**ANK1 – Uncharacterized protein, Cavia porcellus**

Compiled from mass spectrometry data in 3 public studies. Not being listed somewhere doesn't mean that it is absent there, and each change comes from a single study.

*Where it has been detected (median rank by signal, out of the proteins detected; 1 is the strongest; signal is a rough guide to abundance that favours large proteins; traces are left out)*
choroid — #560 of 6700 (1 study)
retina — #970 of 6600 (1 study)
cochlea — #660 of 1300 (1 study)
sclera — #2900 of 6100 (1 study)

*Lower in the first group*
left ventricle free wall of guinea pig hearts | aortic constriction plus isoproterenol heart failure vs sham control | 1.5× (n=4)